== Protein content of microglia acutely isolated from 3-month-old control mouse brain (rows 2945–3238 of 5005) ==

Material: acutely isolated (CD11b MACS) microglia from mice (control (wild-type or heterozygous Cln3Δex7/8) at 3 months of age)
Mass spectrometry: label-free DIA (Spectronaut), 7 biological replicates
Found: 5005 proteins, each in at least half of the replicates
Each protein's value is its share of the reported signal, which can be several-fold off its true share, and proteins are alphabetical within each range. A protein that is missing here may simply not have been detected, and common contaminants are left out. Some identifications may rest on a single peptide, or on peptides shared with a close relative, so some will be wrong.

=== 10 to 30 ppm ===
Aagab
Acbd5
Acot8
Adck1
Agmo
Alg10b
Alg12
Alg8
Alg9
Amfr
Ankrd17
Ano10
Arl2
Ash2l
Aspscr1
Asrgl1
B4galt1
Bckdk
Bcl2l1
Bltp2
Borcs5
Brd2
Ca14
Capn1
Cask
Cbln4
Cc2d1b
Ccdc6
Ccdc88b
Cd163
Cdc23
Cdc26
Cdkn1b
Cers2
Chmp6
Chordc1
Ciao1
Ciao2b
Cln8
Cmc1
Cmpk2
Cnn2
Cnn3
Cnot9
Cntn1
Cog7
Coq9
Cox17
Crnkl1
Csnk1e
Cstf1
Ctcf
Cttn
Cwc27
Cybb
Dcaf7
Dcakd
Dctn6
Ddx47
Derl2
Dhcr7
Dmap1
Dnajc6
Dnm1
Dock7
Dpp9
Dpysl5
Eef1e1
Eipr1
Elp3
Ensa
Epb41
Epx
Erbin
Etv6
Exoc5
Exoc6
Faf1
Fam107b
Fam120c
Fbxl20
Fbxo4
Fbxo6
Fcgrt
Flii
Fto
Fxr2
Gabpb1
Galnt1
Gda
Get4
Gfpt1
Gnai1
Golph3
Gpkow
Gsk3b
Gstt2
Gstz1
Gtpbp1
H6pd
Hacd2
Heatr5a
Hebp1
Herc4
Hpgd
Hsbp1
Hscb
Hsdl2
Hspa12a
Hspa13
Hspa4l
Igfbp7
Ipo11
Irak4
Irf9
Isy1
Itch
Itpr2
Jagn1
Kdsr
Kgd4
Kif21a
Lmbrd2
Lmf1
Lrrc40
Lsm14a
Lztfl1
Mad2l1
Map2k4
Mapk10
Mapkapk3
Matk
Mcat
Mgat2
Mlxipl
Mre11
Mrfap1
Mrpl37
Msh2
Mta3
Mtcl2
Mtfr1l
Mtor
Ncdn
Ndrg1
Ndrg3
Ndufaf2
Nefh
Nelfe
Nfam1
Nfatc1
Nfyb
Nkap
Nlrx1
Nop2
Nosip
Nrbp1
Nrf1
Nt5dc1
Nub1
Nubp1
Nudt3
Nup43
Nup50
Osbpl8
Otud6b
Parn
Parp14
Parp9
Pcbd2
Pde6d
Pex14
Pgm2l1
Phkb
Phyhip
Pik3r4
Pip5k1c
Plcd1
Plec
Plekha2
Plod1
Plscr3
Pofut1
Poldip2
Polr2h
Ppil4
Ppp1r10
Ppp1r1b
Ppp3r1
Ppp4r3b
Praf2
Prpf38a
Psph
Ptdss1
Ptprj
Ptrhd1
Pxk
Q8VE95, UPF0598 protein C8orf82 homolog
Rab11fip5
Rab9a
Rabgap1
Rbm47
Rbpj
Retreg3
Rin3
Rnf20
Romo1
Rpp30
Rprd1a
Rps6kc1
Rras
Rtf1
Rufy3
Sec14l2
Seh1l
Selenof
Slc12a5
Slc25a45
Slc27a1
Slc27a4
Slc35f6
Slc6a1
Slirp
Smndc1
Snrnp27
Snx4
Soat1
Sorbs2
Sp100
Spag7
Spata13
Specc1l
Sqstm1
Src
Srek1
Srpra
Ssrp1
Ssu72
Stambp
Stau1
Steep1
Strip1
Stx16
Sult1a1
Suox
Supt16h
Syn2
Synrg
Taok1
Taok3
Tapbpl
Tbc1d22a
Tbpl1
Tdrd7
Thoc5
Tifa
Tmem160
Tmem192
Tmem63a
Tor1b
Tor3a
Tp53rkb
Tppp3
Trappc12
Trappc9
Trim2
Trim3
Trmt61a
Trpv2
Tsc22d4
Tspan14
Tspo
Tssc4
Ube3a
Ubfd1
Use1
Usp19
Usp47
Vamp4
Vcpip1
Vkorc1l1
Vrk2
Vwa8
Wapl
Wdfy2
Wdr5
Wdr7
Wdr81
Yif1b
Yipf5
Zc3h11a
Zc3h18
Zeb2
Zmiz1